**Proteome of Carnobacterium maltaromaticum grown in meat simulation medium under air (1 to 448 of 1344)**

Carnobacterium maltaromaticum is a lactic acid bacterium that is frequent on chilled, packaged meat and fish. A strain isolated from chicken breast was grown at 25 °C in a meat-mimicking medium containing meat extract, glycerol, Tween 80 and heme. The medium was aerated continuously with air, and cells were harvested in exponential growth.

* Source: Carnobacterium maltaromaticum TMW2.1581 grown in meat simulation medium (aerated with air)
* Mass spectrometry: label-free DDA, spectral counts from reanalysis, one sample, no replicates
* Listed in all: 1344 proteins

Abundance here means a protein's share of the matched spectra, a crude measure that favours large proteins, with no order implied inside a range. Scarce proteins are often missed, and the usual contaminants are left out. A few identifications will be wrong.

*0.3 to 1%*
Aldehyde-alcohol dehydrogenase (adhE); Arginine deiminase (arcA); Ornithine carbamoyltransferase (argF); Cupin type-2 domain-containing protein (BN424_mp0067); DNA-binding protein HU (CKN69_10455); DEAD-box ATP-dependent RNA helicase CshA (cshA); Chaperone protein DnaK (dnaK); Enolase (eno); Elongation factor G (fusA); Chaperonin GroEL (groL); Dihydrolipoyl dehydrogenase (lpdA); Pyruvate dehydrogenase E1 component subunit alpha (pdhA); Formate acetyltransferase (pflB); Phosphoglycerate kinase (pgk); Extracellular electron transfer flavoprotein PplA (pplA); BMP family protein (RAK27_06530); Glycerol dehydrogenase (RAK27_13715); Class II fructose-bisphosphate aldolase (RAK27_14945); Cold-shock protein (RAK27_16310); Alpha-ketoacid dehydrogenase subunit beta (RAK27_16745); Dihydrolipoamide acetyltransferase component of pyruvate dehydrogenase complex (RAK27_16750); Large ribosomal subunit protein uL5 (rplE); Large ribosomal subunit protein bL12 (rplL); DNA-directed RNA polymerase subunit beta' (rpoC); Small ribosomal subunit protein uS2 (rpsB); Protein translocase subunit SecA (secA); Transketolase (tkt); Elongation factor Ts (tsf); Elongation factor Tu (tuf).

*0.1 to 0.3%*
Acetate kinase (ackA); ATP-dependent helicase/nuclease subunit A (addA); Helicase-exonuclease AddAB subunit AddB (addB); Adenylate kinase (adk); Alanine--tRNA ligase (alaS); Alanine dehydrogenase (ald); Arginine--tRNA ligase (argS); 3-deoxy-7-phosphoheptulonate synthase (aroF); asparagine synthase (glutamine-hydrolyzing) (asnB); Asparagine--tRNA ligase (asnS); Aspartate--tRNA(Asp/Asn) ligase (aspS); ATP synthase subunit alpha (atpA); ATP synthase subunit beta (atpD); Peptidoglycan binding-like domain-containing protein (BN424_mp0034); Peptidoglycan binding domain protein (BN424_mp0035); ATP-dependent Clp protease ATP-binding subunit (CKN69_08040); 30S ribosomal protein S1 (CKN69_10465); Heme ABC transporter ATP-binding protein (CKN69_12510); BMP family ABC transporter substrate-binding protein (CKN69_12515); 6-phosphogluconate dehydrogenase, decarboxylating (CKN69_12565); Chaperone protein ClpB (clpB); ATP-dependent Clp protease proteolytic subunit (clpP); ATP-dependent Clp protease ATP-binding subunit ClpX (clpX); DEAD-box ATP-dependent RNA helicase CshB (cshB).
Cysteine--tRNA ligase (cysS); Phosphopentomutase (deoB); Deoxyribose-phosphate aldolase (deoC); GTPase Der (der); Dihydroxyacetone kinase subunit DhaK (dhaK); 3'-5' exonuclease DinG (dinG); D-alanine--D-alanyl carrier protein ligase (dltA); Ethanolamine ammonia-lyase large subunit (eutB); Septation ring formation regulator EzrA (ezrA); Enoyl-[acyl-carrier-protein] reductase (fabI); Fructose-1,6-bisphosphatase class 3 (fbp); Cell division protein FtsA (ftsA); ATP-dependent zinc metalloprotease FtsH (ftsH); Signal recognition particle receptor FtsY (ftsY); Cell division protein FtsZ (ftsZ); UTP--glucose-1-phosphate uridylyltransferase (galU); Glutamyl-tRNA(Gln) amidotransferase subunit A (gatA); Aspartyl/glutamyl-tRNA(Asn/Gln) amidotransferase subunit B (gatB); Glutamate dehydrogenase (gdhA); Phosphoglucosamine mutase (glmM); Glutamine--fructose-6-phosphate aminotransferase [isomerizing] (glmS); Bifunctional protein GlmU (glmU); Glutamine synthetase (glnA); Serine hydroxymethyltransferase (glyA).
Glycine--tRNA ligase beta subunit (glyS); 6-phosphogluconate dehydrogenase, decarboxylating (gndA); Glutathione reductase (gorA); 2,3-bisphosphoglycerate-independent phosphoglycerate mutase (gpmI); Protein GrpE (grpE); Glutathione biosynthesis bifunctional protein GshAB (gshAB); GMP synthase [glutamine-hydrolyzing] (guaA); DNA gyrase subunit A (gyrA); Histidine--tRNA ligase (hisS); Type III restriction-modification system DNA endonuclease res (hsdR); Isoleucine--tRNA ligase (ileS); Translation initiation factor IF-2 (infB); Tagatose 1,6-diphosphate aldolase (lacD); Leucine--tRNA ligase (leuS); Daptomycin-sensing surface protein LiaX (liaX); Lysine--tRNA ligase (lysS); Methionine aminopeptidase (map); Methionine--tRNA ligase (metG); S-adenosylmethionine synthase (metK); tRNA-specific 2-thiouridylase MnmA (mnmA); tRNA uridine 5-carboxymethylaminomethyl modification enzyme MnmG (mnmG); Cell shape-determining protein MreB (mreB); UDP-N-acetylglucosamine 1-carboxyvinyltransferase (murA); UDP-N-acetylmuramoylalanine--D-glutamate ligase (murD).
UDP-N-acetylmuramoyl-L-alanyl-D-glutamate--2,6-diaminopimelate ligase (murE); DNA mismatch repair protein MutS (mutS); Probable endonuclease 4 (nfo); Pyruvate:ferredoxin (Flavodoxin) oxidoreductase (nifJ); Ribonucleoside-diphosphate reductase (nrdE); Transcription termination/antitermination protein NusA (nusA); GTPase Obg (obgE); DNA topoisomerase 4 subunit A (parC); DNA topoisomerase 4 subunit B (parE); ATP-dependent DNA helicase (pcrA); Glutamyl aminopeptidase (pepA); Oligopeptidase F (pepF); Dipeptidase PepV (pepV); ATP-dependent 6-phosphofructokinase (pfkA); Pyruvate formate-lyase-activating enzyme (pflA); Glucose-6-phosphate isomerase (pgi); Phenylalanine--tRNA ligase alpha subunit (pheS); Phenylalanine--tRNA ligase beta subunit (pheT); Phosphate-specific transport system accessory protein PhoU (phoU); Phosphate acyltransferase (plsX); Polyribonucleotide nucleotidyltransferase (pnp); DNA polymerase I (polA); DNA polymerase III PolC-type (polC); Peptide chain release factor 1 (prfA).
Peptide chain release factor 3 (prfC); Proline--tRNA ligase (proS); Phosphoenolpyruvate-protein phosphotransferase (ptsP); Adenylosuccinate synthetase (purA); Adenylosuccinate lyase (purB); Pyruvate kinase (pyk); Uridylate kinase (pyrH); Ribosome hibernation promoting factor (raiA); Glycoside hydrolase family 38 C-terminal domain-containing protein (RAK27_00150); Aldo/keto reductase (RAK27_00515); NAD(P)/FAD-dependent oxidoreductase (RAK27_00695); Glycoside hydrolase family 1 protein (RAK27_00820); FtsX-like permease family protein (RAK27_01070); LTA synthase family protein (RAK27_01145); GNAT family N-acetyltransferase (RAK27_01375); Lactonase family protein (RAK27_01420); Tex family protein (RAK27_02240); Alpha-keto-acid decarboxylase (RAK27_02495); ATP-binding cassette domain-containing protein (RAK27_02555); Transporter substrate-binding domain-containing protein (RAK27_02715); 3D domain-containing protein (RAK27_02780); Cof-type HAD-IIB family hydrolase (RAK27_02875); 6-phospho-beta-glucosidase (RAK27_03110); NlpC/P60 family protein (RAK27_03750).
Helix-turn-helix transcriptional regulator (RAK27_03760); S1 domain-containing RNA-binding protein (RAK27_04210); Alanine--glyoxylate aminotransferase family protein (RAK27_04655); GTP diphosphokinase (RAK27_05020); Superoxide dismutase (RAK27_06305); TIGR00282 family metallophosphoesterase (RAK27_06455); Pitrilysin family protein (RAK27_06505); DNA topoisomerase (RAK27_06545); Response regulator transcription factor (RAK27_06570); M3 family oligoendopeptidase (RAK27_06750); YtxH domain-containing protein (RAK27_06805); lipoate--protein ligase (RAK27_07330); ATP-dependent Clp protease ATP-binding subunit (RAK27_07460); Flavocytochrome c (RAK27_07835); Maltodextrin-binding protein (RAK27_08035); DEAD/DEAH box helicase (RAK27_08325); Phosphoglucomutase (RAK27_08770); ABC transporter ATP-binding protein (RAK27_09340); BMP family protein (RAK27_09345); Pyrimidine-nucleoside phosphorylase (RAK27_09365); Organic hydroperoxide resistance protein (RAK27_09545); D-ribose ABC transporter substrate-binding protein (RAK27_09695); Sugar ABC transporter ATP-binding protein (RAK27_09705); P-type Ca(2+) transporter (RAK27_10050).
GNAT family N-acetyltransferase (RAK27_10150); FAD-dependent oxidoreductase (RAK27_10280); Lipoprotein (RAK27_10515); Cellulose biosynthesis cyclic di-GMP-binding regulatory protein BcsB (RAK27_11115); Nucleoid-associated protein RAK27_12075 (RAK27_12075); ATP-dependent Clp protease ATP-binding subunit (RAK27_12115); NADH:ubiquinone reductase (non-electrogenic) (RAK27_12665); 6-phospho-beta-glucosidase (RAK27_12910); Polymer-forming cytoskeletal protein (RAK27_12920); P-type Ca(2+) transporter (RAK27_13130); Toxic anion resistance protein (RAK27_13155); Trypsin-like peptidase domain-containing protein (RAK27_14345); DNA translocase FtsK (RAK27_14605); PTS system mannose-specific EIIAB component (RAK27_14615); Acyl-CoA synthetase (RAK27_14900); serine-type D-Ala-D-Ala carboxypeptidase (RAK27_15080); Peptidoglycan hydrolase (RAK27_15350); Alpha-glycerophosphate oxidase (RAK27_15370); Iron-containing alcohol dehydrogenase (RAK27_15485); Aldo/keto reductase (RAK27_15560); Peptide ABC transporter substrate-binding protein (RAK27_15790); Toxic anion resistance protein (RAK27_16020); Cysteine desulfurase family protein (RAK27_16265); HAD family phosphatase (RAK27_16300).
Pyruvate carboxylase (RAK27_16805); Quaternary amine transport ATP-binding protein (RAK27_17090); Osmoprotectant ABC transporter substrate-binding protein (RAK27_17100); DAK2 domain-containing protein (RAK27_17205); Class I SAM-dependent RNA methyltransferase (RAK27_17705); Metal-dependent carboxypeptidase (RAK27_17710); ABC-F family ATP-binding cassette domain-containing protein (RAK27_17765); S41 family peptidase (RAK27_17835); Protein RecA (recA); DNA repair protein RecN (recN); Transcription termination factor Rho (rho); Ribonuclease J (rnj); Ribonuclease R (rnr); Multifunctional fusion protein (rph); Large ribosomal subunit protein uL1 (rplA); Large ribosomal subunit protein uL2 (rplB); Large ribosomal subunit protein uL3 (rplC); Large ribosomal subunit protein uL6 (rplF); Large ribosomal subunit protein uL10 (rplJ); Large ribosomal subunit protein uL13 (rplM); Large ribosomal subunit protein bL19 (rplS); Large ribosomal subunit protein bL20 (rplT); Large ribosomal subunit protein bL21 (rplU); Large ribosomal subunit protein uL22 (rplV).
Large ribosomal subunit protein bL25 (rplY); DNA-directed RNA polymerase subunit alpha (rpoA); DNA-directed RNA polymerase subunit beta (rpoB); 30S ribosomal protein S1 (rpsA); Small ribosomal subunit protein uS3 (rpsC); Small ribosomal subunit protein uS4 (rpsD); Small ribosomal subunit protein uS5 (rpsE); Small ribosomal subunit protein uS7 (rpsG); Rqc2 homolog RqcH (rqcH); 16S rRNA (cytosine(967)-C(5))-methyltransferase (rsmB); Chromosome partition protein Smc (smc); Fe-S cluster assembly protein SufB (sufB); Fe-S cluster assembly protein SufD (sufD); Tyrosine decarboxylase (tdc); Threonine--tRNA ligase (thrS); Trigger factor (tig); Large ribosomal subunit assembly factor BipA (typA); Valine--tRNA ligase (valS); UDP-N-acetylglucosamine 2-epimerase (non-hydrolyzing) (wecB); Transcriptional regulatory protein WalR (yycF).

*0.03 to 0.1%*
Adenosine deaminase (add); Allantoate deiminase (allC); Adenine phosphoribosyltransferase (apt); 3-phosphoshikimate 1-carboxyvinyltransferase (aroA); Aspartate-semialdehyde dehydrogenase (asd); ATP synthase gamma chain (atpG); ATP synthase subunit delta (atpH); FMN dependent NADH:quinone oxidoreductase (azoR); Catabolite control protein A (ccpA); Putative competence-damage inducible protein (cinA); Nicotinate phosphoribosyltransferase (CKN69_00225); TetR/AcrR family transcriptional regulator (CKN69_01895); 6-phospho-beta-glucosidase (CKN69_06960); 6-phospho-beta-glucosidase (CKN69_08430); UPF0154 protein CKN69_09320 (CKN69_09320); DhaL domain-containing protein (CKN69_10815); Acetolactate synthase AlsS (CKN69_12080); Arabinan synthesis protein (CKN69_12100); Superoxide dismutase (CKN69_12315); Thiol reductant ABC exporter subunit CydC (cydC); Thiol reductant ABC exporter subunit CydD (cydD); ATP-dependent RNA helicase DbpA (dbpA); DNA primase (dnaG); Malonyl CoA-acyl carrier protein transacylase (fabD); Acyl-CoA synthetase FdrA (fdrA); Methionyl-tRNA formyltransferase (fmt); Ribosome-recycling factor (frr); Cell division ATP-binding protein FtsE (ftsE); UDP-glucose 4-epimerase (galE).
Alpha-glycerophosphate oxidase (glpO); Glutamate--tRNA ligase (gltX); Glycerol-3-phosphate dehydrogenase (gpsA); Inosine-5'-monophosphate dehydrogenase (guaB); DNA gyrase subunit B (gyrB); Hypoxanthine phosphoribosyltransferase (hpt); 33 kDa chaperonin (hslO); RNA-binding protein KhpB (jag); Septum site-determining protein MinD (minD); Cell shape-determining protein MreC (mreC); DNA mismatch repair protein MutL (mutL); UPF0342 protein MX635_07290 (MX635_07290); Anaerobic ribonucleoside-triphosphate reductase (nrdD); non-specific serine/threonine protein kinase (pknB); Probable manganese-dependent inorganic pyrophosphatase (ppaC); Peptide chain release factor 2 (prfB); Replication restart protein PriA (priA); Ribose-phosphate pyrophosphokinase (prs); Phosphate acetyltransferase (pta); N5-carboxyaminoimidazole ribonucleotide synthase (purK); Pur operon repressor (purR); CTP synthase (pyrG); cysteine-S-conjugate beta-lyase (RAK27_00025); Fructokinase (RAK27_00030); Ferredoxin--NADP reductase (RAK27_00045); Arsenate reductase family protein (RAK27_00465); Uncharacterized protein (RAK27_00525); MBL fold metallo-hydrolase (RAK27_00565); Penicillin-binding transpeptidase domain-containing protein (RAK27_00965).
Transcriptional regulator (RAK27_00985); YkyA family protein (RAK27_01045); Class I SAM-dependent rRNA methyltransferase (RAK27_01130); ABC transporter ATP-binding protein (RAK27_01380); ABC transporter ATP-binding protein (RAK27_01385); CDP-glycerol glycerophosphotransferase family protein (RAK27_01415); YjjG family noncanonical pyrimidine nucleotidase (RAK27_01575); PTS glucose transporter subunit IIA (RAK27_01580); Glutamate decarboxylase (RAK27_01765); Aspartokinase (RAK27_01810); YhgE/Pip domain-containing protein (RAK27_01965); ABC transporter ATP-binding protein (RAK27_02125); HlyD family efflux transporter periplasmic adaptor subunit (RAK27_02255); ABC transporter ATP-binding protein (RAK27_02260); Cold-shock protein (RAK27_02485); Phosphoglycerate dehydrogenase (RAK27_02710); Dps family protein (RAK27_03000); LemA family protein (RAK27_03005); L,D-transpeptidase family protein (RAK27_03105); Uncharacterized protein (RAK27_03275); Crp/Fnr family transcriptional regulator (RAK27_03300); Cation-translocating P-type ATPase (RAK27_03330); Arginine deiminase family protein (RAK27_03465); Cation:proton antiporter (RAK27_03795); Acetaldehyde dehydrogenase (Acetylating) (RAK27_04075); BMC domain-containing protein (RAK27_04080); DUF1116 domain-containing protein (RAK27_04675); HDIG domain-containing protein (RAK27_04860); PhoH-like protein (RAK27_04865).
GatB/YqeY domain-containing protein (RAK27_04880); Putative pyruvate, phosphate dikinase regulatory protein (RAK27_04905); SNF2 helicase associated domain-containing protein (RAK27_05720); SDR family oxidoreductase (RAK27_05815); DUF871 domain-containing protein (RAK27_05845); FAD-dependent oxidoreductase (RAK27_05870); Fructose-specific PTS transporter subunit EIIC (RAK27_05935); ABC transporter substrate-binding protein/permease (RAK27_05970); CopY/TcrY family copper transport repressor (RAK27_05980); Rhodanese-like domain-containing protein (RAK27_06245); Glucokinase (RAK27_06255); Penicillin-binding protein 2 (RAK27_06290); Pitrilysin family protein (RAK27_06500); ABC transporter ATP-binding protein (RAK27_06520); M20/M25/M40 family metallo-hydrolase (RAK27_06580); Xaa-Pro peptidase family protein (RAK27_06660); Transglycosylase domain-containing protein (RAK27_06790); Xaa-Pro peptidase family protein (RAK27_06800); DUF948 domain-containing protein (RAK27_06810); 6-phospho-beta-glucosidase (RAK27_07060); M24 family metallopeptidase (RAK27_07150); Phosphate/phosphite/phosphonate ABC transporter substrate-binding protein (RAK27_07230); ABC transporter ATP-binding protein (RAK27_07305); M42 family metallopeptidase (RAK27_07355); Homoserine dehydrogenase (RAK27_07405); NAD(P)-dependent oxidoreductase (RAK27_07420); FAD-dependent oxidoreductase (RAK27_07505); UPF0210 protein RAK27_07590 (RAK27_07590); Glycoside hydrolase family 1 protein (RAK27_07755).
Aminopeptidase (RAK27_08265); PTS sugar transporter subunit IIB (RAK27_08310); CamS family sex pheromone protein (RAK27_08380); DsbA family protein (RAK27_08750); Putative gluconeogenesis factor (RAK27_08760); YvlB/LiaX N-terminal domain-containing protein (RAK27_08825); Nicotinate phosphoribosyltransferase (RAK27_09005); ABC-F family ATP-binding cassette domain-containing protein (RAK27_09130); NADP-dependent oxidoreductase (RAK27_09380); KDGP aldolase family protein (RAK27_10195); ABC transporter permease subunit (RAK27_10385); ABC transporter ATP-binding protein (RAK27_10390); 6-phospho-beta-glucosidase (RAK27_10785); Probable succinyl-diaminopimelate desuccinylase (RAK27_11015); Catalase (RAK27_11075); Hydroxymethylglutaryl-CoA synthase (RAK27_11100); tRNA-dihydrouridine synthase (RAK27_12265); Energy-coupling factor transporter ATP-binding protein EcfA2 (RAK27_12345); Class I SAM-dependent methyltransferase (RAK27_12575); FAD:protein FMN transferase (RAK27_12655); Glutathione peroxidase (RAK27_12795); ParB/RepB/Spo0J family partition protein (RAK27_13050); TerD family protein (RAK27_13140); TerD family protein (RAK27_13145); Phosphoribosyltransferase family protein (RAK27_13170); HpcH/HpaI aldolase/citrate lyase family protein (RAK27_13175); CAP-Gly protein (RAK27_13375); DUF1002 domain-containing protein (RAK27_13535); Uncharacterized protein (RAK27_13545).
Cation-transporting P-type ATPase (RAK27_14715); DUF1846 domain-containing protein (RAK27_14905); Uncharacterized protein (RAK27_14960); DUF1269 domain-containing protein (RAK27_15400); Methyltransferase domain-containing protein (RAK27_15500); Phosphomannomutase/phosphoglucomutase (RAK27_15555); UPF0342 protein RAK27_15575 (RAK27_15575); HD domain-containing protein (RAK27_15590); DUF4479 and tRNA-binding domain-containing protein (RAK27_15670); Peptide ABC transporter substrate-binding protein (RAK27_15785); Penicillin-binding transpeptidase domain-containing protein (RAK27_15890); DivIVA domain-containing protein (RAK27_15950); 5-bromo-4-chloroindolyl phosphate hydrolysis family protein (RAK27_16025); Amidohydrolase (RAK27_16275); Dihydrofolate synthase/folylpolyglutamate synthase (RAK27_16295); Amino acid ABC transporter substrate-binding protein (RAK27_16340); Uncharacterized protein (RAK27_16430); TrkA family potassium uptake protein (RAK27_16575); ABC transporter ATP-binding protein (RAK27_16595); P-type Cu(+) transporter (RAK27_17005); Aldo/keto reductase (RAK27_17300); Prolyl oligopeptidase family serine peptidase (RAK27_17360); Pseudouridine synthase (RAK27_17460); Nitroreductase family protein (RAK27_17615); PBP1A family penicillin-binding protein (RAK27_17680); DegV family protein (RAK27_17805); Aldose 1-epimerase family protein (RAK27_17895); LysR family transcriptional regulator (RAK27_17925); RNase adapter RapZ (rapZ).
Ribokinase (rbsK); Riboflavin biosynthesis protein (ribF); 23S rRNA (Uracil(1939)-C(5))-methyltransferase RlmD (rlmD); Ribonuclease 3 (rnc); Ribonuclease HIII (rnhC); Ribonuclease Y (rny); Large ribosomal subunit protein uL11 (rplK); Large ribosomal subunit protein uL14 (rplN); Large ribosomal subunit protein uL15 (rplO); Large ribosomal subunit protein uL23 (rplW); Large ribosomal subunit protein uL30 (rpmD); RNA polymerase sigma factor SigA (rpoD); RNA polymerase factor sigma-54 (rpoN); Small ribosomal subunit protein uS8 (rpsH); Small ribosomal subunit protein uS10 (rpsJ); Small ribosomal subunit protein uS12 (rpsL); Small ribosomal subunit protein uS13 (rpsM); Small ribosomal subunit protein bS18 (rpsR); Queuine tRNA-ribosyltransferase (tgt); Probable tRNA sulfurtransferase (thiI); Threonine synthase (thrC); Thiol peroxidase (tpx); tRNA uridine(34) hydroxylase (trhO); Putative tRNA (cytidine(34)-2'-O)-methyltransferase (trmL); Tryptophan--tRNA ligase (trpS); tRNA pseudouridine synthase B (truB); Thioredoxin reductase (trxB); Uracil phosphoribosyltransferase (upp); UvrABC system protein A (uvrA).
UvrABC system protein B (uvrB); histidine kinase (walK); Ribosome biogenesis GTPase YqeH (yqeH); Two-component system activity regulator YycH (yycH).

Several subunits of the pyruvate dehydrogenase complex rank high, including dihydrolipoyl dehydrogenase, the E1 alpha subunit and the acetyltransferase component. Formate acetyltransferase, the alternative route from pyruvate, is also abundant. The arginine deiminase pathway enzymes arginine deiminase and ornithine carbamoyltransferase are prominent, as is tyrosine decarboxylase, which makes the biogenic amine tyramine.